Homo sapiens Zinc finger protein 638 (ZNF638) (entries 1 to 247 of 741)

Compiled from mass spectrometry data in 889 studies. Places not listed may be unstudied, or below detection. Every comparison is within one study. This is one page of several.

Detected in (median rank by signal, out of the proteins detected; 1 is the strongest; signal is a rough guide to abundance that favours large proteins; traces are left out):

- iPSC-derived neural cells  rank 200 of 8300 (1 study)
- embryoid bodies  rank 200 of 7200 (1 study)
- intrahepatic cholangiocarcinoma cell lines  rank 130 of 2700 (1 study)
- iPSC-derived neuronal cells  rank 230 of 7600 (1 study)
- LM2 cells  rank 240 of 7400 (1 study)
- testis  rank 220 of 5700 (1 study)
- NCI-H929 cells  rank 270 of 8500 (1 study)
- BT-20 cells  rank 310 of 8100 (1 study)
- NCI-H1568 cells  rank 300 of 7200 (1 study)
- D283 Med cells  rank 420 of 9600 (1 study)
- OCI-Ly1 cells  rank 400 of 7900 (1 study)
- RC-K8 cells  rank 410 of 7800 (1 study)
- stem cell-derived cerebral organoids  rank 360 of 5600 (1 study)
- KYSE-270 cells  rank 440 of 8300 (1 study)
- head and neck squamous cell carcinoma tumor  rank 480 of 9200 (1 study)
- KBM-7 cells  rank 430 of 7500 (1 study)
- K029A cells  rank 410 of 6600 (1 study)
- ovarian clear cell carcinoma cells  rank 390 of 6100 (1 study)
- mammary xenograft tumor (Homo sapiens with Mus musculus)  rank 450 of 8100 (1 study)
- TT cells  rank 480 of 8100 (1 study)
- HFFF-TERT fibroblasts (Homo sapiens with Human betaherpesvirus 5)  rank 480 of 7000 (2 studies, 330 to 640)
- SNU-C5 cells (Homo sapiens with Escherichia coli)  rank 570 of 9100 (1 study)
- tumor  rank 470 of 6200 (1 study)
- TIG-3 cells  rank 510 of 6700 (1 study)
- embryonic stem cells  rank 540 of 7100 (6 studies, 210 to 2900)
- fibroblasts (Homo sapiens with Murine respirovirus)  rank 550 of 7300 (1 study)
- Huh7 cells (Homo sapiens with SARS coronavirus)  rank 520 of 6500 (1 study)
- Huh7 cells (Homo sapiens with MERS coronavirus)  rank 540 of 6900 (1 study)
- KM12L4a cells  rank 490 of 5600 (1 study)
- giant cell tumor of bone cells  rank 550 of 7000 (1 study)
- SNU-C5 cells  rank 590 of 8000 (1 study)
- NALM-6 cells  rank 600 of 8100 (1 study)
- cultured breast cell line  rank 560 of 6900 (1 study)
- A549 cells (Homo sapiens with Simian adenovirus Y25 with Severe acute respiratory syndrome coronavirus 2)  rank 540 of 6400 (1 study)
- HaCaT cells (Homo sapiens with Human alphaherpesvirus 1)  rank 520 of 5800 (1 study)
- MEL202 R625G-DEG cells  rank 620 of 7900 (1 study)
- JJN-3 cells  rank 660 of 8400 (1 study)
- MCF7 and T47D cells  rank 620 of 7400 (1 study)
- 1BR3-hTERT cells  rank 640 of 7400 (1 study)
- renal proximal tubular epithelial cells (Homo sapiens with BK polyomavirus)  rank 650 of 7500 (1 study)
- renal proximal tubular epithelial cells  rank 660 of 7500 (1 study)
- MDA-MB-231-LM2 cells  rank 570 of 5600 (1 study)
- COR-L24 cells  rank 710 of 8500 (1 study)
- HCCLM3 cells  rank 590 of 5800 (1 study)
- 1321N1 cells  rank 820 of 11000 (1 study)
- A549-hACE2 cells  rank 680 of 6700 (1 study)
- osteosarcoma cells  rank 700 of 7100 (1 study)
- 293T cells (Homo sapiens with Severe acute respiratory syndrome coronavirus 2)  rank 730 of 7600 (1 study)
- A549-hACE2 cells (Homo sapiens with Severe acute respiratory syndrome coronavirus 2)  rank 690 of 6700 (1 study)
- Ishikawa cells  rank 700 of 6800 (1 study)
- HFFF-TERT fibroblasts (Homo sapiens with human cytomegalovirus)  rank 640 of 5800 (1 study)
- Hep3B2.1-7 cells  rank 690 of 6600 (1 study)
- SNU-423 cells  rank 690 of 6600 (1 study)
- mesangial cells  rank 730 of 6800 (1 study)
- urothelial cells  rank 760 of 7500 (1 study)
- urothelial cells (Homo sapiens with BK polyomavirus)  rank 770 of 7500 (1 study)
- ERα-CALUX cells  rank 620 of 4700 (1 study)
- SU.86.86 cells  rank 810 of 7900 (1 study)
- fibroblasts (Homo sapiens with Human betaherpesvirus 5)  rank 760 of 6900 (1 study)
- MDA-MB-468 cells  rank 720 of 6200 (4 studies, 440 to 1000)
- cancer cell lines  rank 770 of 6900 (2 studies, 560 to 990)
- Kasumi-1 cells  rank 640 of 4500 (3 studies, 600 to 1400)
- LS180 cells  rank 1000 of 11000 (1 study)
- T2 cells  rank 670 of 4700 (1 study)
- LNCaP AI cells  rank 810 of 6700 (1 study)
- bone marrow mesenchymal stem cells  rank 840 of 7100 (1 study)
- HLE-B3 cells  rank 690 of 4600 (1 study)
- Mast97 cells  rank 960 of 8700 (1 study)
- pancreatic neuroendocrine neoplasm  rank 870 of 7000 (1 study)
- CD34+ hematopoietic stem/progenitor cells  rank 880 of 7000 (1 study)
- MAST109 cells  rank 1000 of 8700 (1 study)
- HFFF2 cells (Homo sapiens with Human betaherpesvirus 5)  rank 890 of 6800 (1 study)
- MD55A3 cells  rank 950 of 7700 (1 study)
- RKO cells  rank 840 of 5900 (7 studies, 330 to 2300)
- T-ALL cells  rank 760 of 4800 (2 studies, 530 to 980)
- KCNR cells  rank 1000 of 8700 (1 study)
- THP-1 macrophages (Homo sapiens with Vaccinia virus)  rank 970 of 7200 (1 study)
- WaGa cells (Homo sapiens with Merkel cell polyomavirus)  rank 740 of 4200 (1 study)
- iPSC-derived cardiac cells  rank 960 of 6800 (1 study)
- OECM-1 cells  rank 950 of 6700 (1 study)
- HFFF-TERT fibroblasts  rank 960 of 6900 (2 studies, 430 to 1500)
- mesenchymal stem cells  rank 970 of 6900 (2 studies, 580 to 1400)
- kidney tubular epithelial cells  rank 1100 of 9200 (1 study)
- foreskin fibroblasts  rank 1000 of 7200 (1 study)
- HFFF2 cells  rank 970 of 6700 (1 study)
- U1 cells (Homo sapiens with Human immunodeficiency virus 1)  rank 960 of 6400 (1 study)
- HFFF-TERT fibroblasts (Homo sapiens with Vaccinia virus)  rank 990 of 6900 (2 studies, 490 to 1500)
- N/TERT-1 keratinocytes  rank 990 of 6900 (1 study)
- A549 cells (Homo sapiens with Human adenovirus C serotype 5)  rank 910 of 5600 (1 study)
- SK-BR-3 cells  rank 920 of 5700 (2 studies, 600 to 1200)
- NB1 cells  rank 1100 of 8300 (2 studies, 240 to 2000)
- naive pluripotent stem cells  rank 830 of 4300 (1 study)
- Flp-In T-REx 293 cells  rank 1200 of 8300 (1 study)
- hESC-derived organoids  rank 1100 of 7200 (1 study)
- U2OS cells  rank 940 of 5400 (17 studies, middle half 640 to 1800)
- HCT-15 cells  rank 950 of 5400 (1 study)
- VCaP cells  rank 1000 of 6300 (2 studies, 760 to 1300)
- brain organoids (Homo sapiens with Oropouche virus)  rank 960 of 5200 (1 study)
- LS1034 cells  rank 1200 of 7900 (1 study)
- osteoblasts  rank 1100 of 7100 (1 study)
- induced pluripotent stem cells  rank 1100 of 7300 (18 studies, middle half 1000 to 1600)
- pleura  rank 1000 of 5500 (1 study)
- VL-17A cells  rank 1100 of 6100 (1 study)
- Caki-1 cells  rank 480 of 1200 (1 study)
- midbrain organoids  rank 1100 of 6300 (1 study)
- Caco-2 cells (Homo sapiens with Severe acute respiratory syndrome coronavirus 2)  rank 1000 of 5100 (4 studies, 840 to 1400)
- Calu-3 cells (Homo sapiens with Severe acute respiratory syndrome coronavirus 2)  rank 1200 of 7400 (3 studies, 430 to 2000)
- A-498 cells  rank 1200 of 7400 (1 study)
- iPSC-derived astrocytes (Homo sapiens with JC polyomavirus)  rank 1300 of 7600 (1 study)
- valve interstitial cells  rank 1300 of 7600 (1 study)
- fibroblasts (Homo sapiens with human cytomegalovirus)  rank 1200 of 6600 (1 study)
- medulloblastoma  rank 1300 of 7700 (2 studies, 1200 to 1400)
- peripheral blood mononuclear cells  rank 1200 of 6100 (4 studies, 1100 to 4400)
- neural stem cells  rank 1400 of 8400 (2 studies, 1200 to 1600)
- KM12 cells  rank 1100 of 5500 (2 studies, 640 to 1600)
- urothelial tumoroids  rank 940 of 3800 (1 study)
- U-87 MG cells  rank 1400 of 7900 (2 studies, 330 to 2400)
- HEL92.1.7 cells  rank 1200 of 5800 (1 study)
- HBLAK cells  rank 760 of 2400 (1 study)
- luminal progenitor cells  rank 1200 of 5800 (1 study)
- HT-1080 cells  rank 1400 of 8200 (3 studies, 980 to 2600)
- Huh7 cells (Homo sapiens with Severe acute respiratory syndrome coronavirus 2)  rank 1200 of 5900 (2 studies, 610 to 1800)
- PLB-985 cells  rank 1200 of 5900 (1 study)
- kidney organoids  rank 1000 of 3800 (2 studies, 990 to 1000)
- medulloblastoma tumor  rank 1500 of 8300 (1 study)
- OMM2.3 cells  rank 930 of 3300 (1 study)
- SIG-M5 cells  rank 1200 of 5800 (1 study)
- Calu-3 cells  rank 1400 of 7400 (2 studies, 910 to 1900)
- HK-2 cells (Homo sapiens with Severe acute respiratory syndrome coronavirus 2)  rank 1100 of 4300 (1 study)
- SW480 and SW620 cells  rank 1000 of 3700 (1 study)
- ABC-1 cells  rank 960 of 3300 (1 study)
- SW620 cells  rank 1400 of 6800 (3 studies, 760 to 2100)
- Hs 578T cells  rank 1300 of 5600 (2 studies, 1200 to 1300)
- trophectoderm-like cells  rank 1600 of 8600 (1 study)
- cervical squamous cell carcinoma cells  rank 1400 of 6300 (1 study)
- SK-N-BE(2) cells (Homo sapiens with Human alphaherpesvirus 3)  rank 1300 of 5600 (1 study)
- MM6 cells  rank 1300 of 5900 (1 study)
- iPSC-derived cortical neurons  rank 1300 of 5500 (2 studies, 900 to 1600)
- SKOV3-IP1 cells  rank 1400 of 6300 (1 study)
- HPAC cells  rank 1300 of 6100 (1 study)
- lentoid bodies  rank 1600 of 8700 (1 study)
- SET-2 cells  rank 1300 of 5900 (1 study)
- LP-1 cells  rank 1600 of 8100 (1 study)
- cortical plate  rank 880 of 2600 (1 study)
- gastric cancer cell lines  rank 1500 of 7500 (1 study)
- retinal pigment epithelium  rank 1500 of 7100 (1 study)
- pluripotent stem cell-derived neurons  rank 1100 of 4100 (1 study)
- RS4;11 cells  rank 1300 of 5800 (1 study)
- A673 cells  rank 1300 of 5900 (2 studies, 1200 to 1400)
- MRC-5 cells (Homo sapiens with Simian adenovirus Y25 with Severe acute respiratory syndrome coronavirus 2)  rank 1300 of 5900 (1 study)
- Merkel cell carcinoma xenograft tumor (Homo sapiens with Mus musculus)  rank 1800 of 11000 (1 study)
- OCI-AML5 cells  rank 1400 of 5900 (1 study)
- SF188 cells  rank 940 of 2800 (1 study)
- AMO-1 cells  rank 1100 of 3900 (2 studies, 650 to 1600)
- OPM-2 cells  rank 1600 of 8100 (1 study)
- Ewing sarcoma xenograft tumors (Homo sapiens with Mus musculus)  rank 1400 of 5600 (1 study)
- U937 cells  rank 1300 of 5400 (6 studies, 480 to 2100)
- SUM159PT cells  rank 1400 of 6000 (4 studies, 410 to 2400)
- fibroblasts  rank 1500 of 7000 (4 studies, 560 to 2800)
- SEM cells  rank 1600 of 8100 (1 study)
- A549 cells  rank 1500 of 6300 (26 studies, middle half 820 to 2200)
- HEK293T cells  rank 1400 of 5700 (36 studies, middle half 960 to 2300)
- KG-1 cells  rank 1400 of 6000 (1 study)
- 143B cells  rank 1200 of 4500 (1 study)
- KG-1a cells  rank 1400 of 6000 (1 study)
- TEX cells  rank 1500 of 6800 (1 study)
- Mono-Mac-6 cells  rank 1400 of 6000 (1 study)
- peripheral blood AML blasts  rank 1400 of 5500 (1 study)
- OCI-AML2 cells  rank 1400 of 5200 (2 studies, 1300 to 1400)
- SCC13 cells  rank 1200 of 4400 (1 study)
- pericytes (Homo sapiens with Severe acute respiratory syndrome coronavirus 2)  rank 1500 of 6500 (1 study)
- ventricular zone  rank 960 of 2600 (1 study)
- astrocytes (Homo sapiens with Human immunodeficiency virus 1 with Severe acute respiratory syndrome coronavirus 2)  rank 1400 of 5600 (1 study)
- ML-2 cells  rank 1400 of 5800 (1 study)
- HepAD38 cells  rank 1300 of 4400 (1 study)
- MKL-1 cells (Homo sapiens with Merkel cell polyomavirus)  rank 1200 of 3900 (1 study)
- 293T cells  rank 1400 of 5400 (2 studies, 720 to 2100)
- kidney tubulointerstitium  rank 1600 of 6800 (1 study)
- NT2-D1 cells  rank 1300 of 4800 (1 study)
- MIA PaCa-2 cells  rank 1400 of 5600 (10 studies, middle half 790 to 1800)
- Huh7 cells  rank 1600 of 7300 (10 studies, middle half 1100 to 2000)
- RMG-1 cells  rank 980 of 2500 (1 study)
- UT-7 cells  rank 1500 of 5900 (1 study)
- NT2 cells  rank 1500 of 6100 (2 studies, 780 to 2300)
- DAOY cells  rank 1500 of 5900 (2 studies, 1300 to 1700)
- HT-29 cells  rank 1700 of 7500 (5 studies, 410 to 2700)
- SK-MEL-28 cells  rank 1600 of 7000 (2 studies, 1300 to 2000)
- astrocytes (Homo sapiens with Severe acute respiratory syndrome coronavirus 2)  rank 1500 of 5600 (1 study)
- SKM-1 cells  rank 1500 of 6000 (1 study)
- induced neurons  rank 1600 of 6700 (4 studies, 390 to 2200)
- MRC-5 cells  rank 1400 of 4700 (2 studies, 1300 to 1500)
- peripheral blood leukemia cells  rank 1500 of 5600 (3 studies, 1400 to 1600)
- HEK293 cells  rank 1600 of 6700 (38 studies, middle half 1100 to 2400)
- EOL-1 cells  rank 1500 of 5900 (1 study)
- kidney tubules  rank 1400 of 5000 (1 study)
- iPS cells  rank 1200 of 3800 (4 studies, 870 to 2000)
- H9 embryonic stem cells  rank 1300 of 4600 (1 study)
- pericytes (Homo sapiens with Human immunodeficiency virus 1 with Severe acute respiratory syndrome coronavirus 2)  rank 1600 of 6500 (1 study)
- pancreatic cancer cells  rank 1600 of 6300 (3 studies, 870 to 2100)
- OCI-AML3 cells  rank 1300 of 4300 (3 studies, 1300 to 2600)
- A549-ACE2 cells (Homo sapiens with Severe acute respiratory syndrome coronavirus 2)  rank 1500 of 5700 (3 studies, 460 to 2400)
- A549-ACE2 cells  rank 1500 of 5700 (3 studies, 380 to 2200)
- MOLT-4 cells  rank 1500 of 5600 (2 studies, 860 to 2200)
- KM12C cells  rank 1700 of 6800 (1 study)
- lung  rank 1900 of 8800 (3 studies, 1300 to 3300)
- SD-1 cells  rank 1500 of 5700 (1 study)
- 22Rv1 cells  rank 1500 of 5200 (7 studies, 740 to 2400)
- cultured cancer cells  rank 1900 of 8300 (1 study)
- pericytes  rank 1600 of 6500 (1 study)
- MM.1S cells  rank 1600 of 5900 (7 studies, 570 to 2700)
- PSN1 cells  rank 2000 of 8900 (1 study)
- AsPC-1 cells  rank 1700 of 6700 (1 study)
- Panc 10.05 cells  rank 1500 of 5500 (1 study)
- dentate gyrus  rank 1500 of 4900 (1 study)
- MCF-7 cells  rank 1700 of 6400 (21 studies, middle half 1100 to 1900)
- AML blasts  rank 1600 of 5800 (2 studies, 1400 to 1800)
- HAP1 cells  rank 1800 of 7100 (11 studies, middle half 580 to 2400)
- PeTa cells  rank 1300 of 3700 (1 study)
- astrocytes  rank 1600 of 5600 (1 study)
- iPSC-derived neurons  rank 1700 of 6600 (5 studies, 1100 to 2600)
- low-grade serous ovarian carcinoma cell lines  rank 1600 of 5500 (1 study)
- A549 cells (Homo sapiens with Severe acute respiratory syndrome coronavirus 2)  rank 1400 of 4500 (3 studies, 1200 to 1900)
- metastatic pancreatic ductal adenocarcinoma tumor  rank 1800 of 7000 (1 study)
- iPSC-derived podocytes  rank 1300 of 3400 (1 study)
- Caco-2 cells  rank 1700 of 6000 (4 studies, 1000 to 3700)
- bone marrow plasma cells  rank 1500 of 4900 (2 studies, 770 to 2300)
- HEK293 Flp-In cells  rank 2000 of 8400 (1 study)
- H1944 cells  rank 1100 of 2700 (1 study)
- BeWo b30 cells  rank 1400 of 4000 (1 study)
- A1847 cells  rank 1400 of 4400 (1 study)
- neural progenitor cells  rank 1800 of 7300 (3 studies, 1300 to 2200)
- RPMI-8226 cells  rank 1700 of 6200 (2 studies, 1200 to 2200)
- OVCAR-3 cells  rank 2000 of 8700 (2 studies, 1600 to 2500)
- RH36 cells  rank 1400 of 4300 (1 study)
- HCT116 cells  rank 1700 of 5800 (27 studies, middle half 1300 to 2000)
- HaCaT cells  rank 1800 of 7100 (4 studies, 560 to 2800)
- OCI cells  rank 1200 of 2900 (1 study)
- SH-SY5Y cells  rank 1900 of 7500 (12 studies, middle half 970 to 2500)
- urothelial tumor cells  rank 1300 of 3700 (1 study)
- ARPE-19 cells  rank 1800 of 6600 (2 studies, 520 to 3000)
- HL-60 cells  rank 1700 of 5700 (3 studies, 940 to 2600)
- MFM223 and MDA-MB-231 cells  rank 1800 of 6900 (1 study)
- SW480 cells  rank 1800 of 6900 (7 studies, 690 to 3400)
- prostate cancer cells  rank 2000 of 8400 (2 studies, 1800 to 2200)
- MOLM-13 cells  rank 1900 of 7600 (2 studies, 1400 to 2500)
- T24 cells  rank 2000 of 7700 (2 studies, 1100 to 2800)
- A549 cells (Homo sapiens with Influenza B virus)  rank 1600 of 5300 (1 study)